# Drosophila melanogaster Tyrosine 3-monooxygenase (ple)

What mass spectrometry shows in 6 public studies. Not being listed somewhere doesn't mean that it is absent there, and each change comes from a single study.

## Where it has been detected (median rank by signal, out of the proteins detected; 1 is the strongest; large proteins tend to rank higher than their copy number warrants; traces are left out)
  head	rank 1400 of 4600 (4 studies, 400 to 1700)
  prepupa	rank 1700 of 6900 (1 study)

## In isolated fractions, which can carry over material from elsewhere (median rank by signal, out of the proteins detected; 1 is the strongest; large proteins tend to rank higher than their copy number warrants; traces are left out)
  brain, mitochondria	rank 510 of 2000 (1 study)